I79_020086 (EF-hand domain-containing protein D2) in Cricetulus griseus

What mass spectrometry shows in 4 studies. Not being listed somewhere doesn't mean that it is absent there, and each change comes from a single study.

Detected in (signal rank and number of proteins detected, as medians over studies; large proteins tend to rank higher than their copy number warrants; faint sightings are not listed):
CHO-K1 cells	rank 820 of 4400 (3 studies, 640 to 970)
CHO-K1GS cells	rank 1100 of 4700 (1 study)

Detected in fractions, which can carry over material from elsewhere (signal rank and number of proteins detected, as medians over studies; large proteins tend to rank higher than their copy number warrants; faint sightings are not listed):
CHO cells, subcellular fractions pooled	rank 680 of 4600 (1 study)